PA4390 (Peptide chain release factor RF-3) in Pseudomonas aeruginosa

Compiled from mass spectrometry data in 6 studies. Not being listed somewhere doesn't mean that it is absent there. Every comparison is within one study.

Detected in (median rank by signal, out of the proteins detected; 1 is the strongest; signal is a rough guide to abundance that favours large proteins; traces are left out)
cultured cells (Pseudomonas aeruginosa with Pseudomonas phage phiKZ) | no. 790 of 3300 (1 study)
cultured cells (Pseudomonas aeruginosa with Pseudomonas phage WCHPA-P1) | no. 1700 of 3400 (1 study)
cultured cells | no. 1600 of 3100 (4 studies, 770 to 2200)
intracellular in epithelial cells (Pseudomonas aeruginosa with Homo sapiens) | no. 2800 of 4200 (1 study)

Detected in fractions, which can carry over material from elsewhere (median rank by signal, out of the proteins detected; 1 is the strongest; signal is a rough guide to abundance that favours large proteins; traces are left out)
cultured cells, membranes | no. 62 of 430 (1 study)
cultured cells, extracellular vesicles | no. 160 of 1200 (1 study)

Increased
carbenicillin (4 h) vs untreated 4 h control — Pseudomonas aeruginosa clinical isolate LESB58 grown in cation-adjusted Mueller-Hinton broth — 3.9x (n=4)